pan1 – Actin cytoskeleton-regulatory complex protein pan1 in Schizosaccharomyces pombe

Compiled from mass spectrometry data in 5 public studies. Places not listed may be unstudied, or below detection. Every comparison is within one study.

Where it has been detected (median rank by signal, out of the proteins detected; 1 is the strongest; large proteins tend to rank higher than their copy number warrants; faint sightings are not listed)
cultured cells	no. 480 of 1800 (4 studies, 260 to 730)

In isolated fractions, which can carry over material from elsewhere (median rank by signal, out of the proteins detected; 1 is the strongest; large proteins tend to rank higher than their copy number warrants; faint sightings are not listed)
cultured cells, culture medium	no. 280 of 2800 (1 study)

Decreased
culture medium of Schizosaccharomyces pombe cells grown in defined synthetic medium for 12 h | phosphate starvation for 12 h vs phosphate-replete medium | 1.8x (n=3)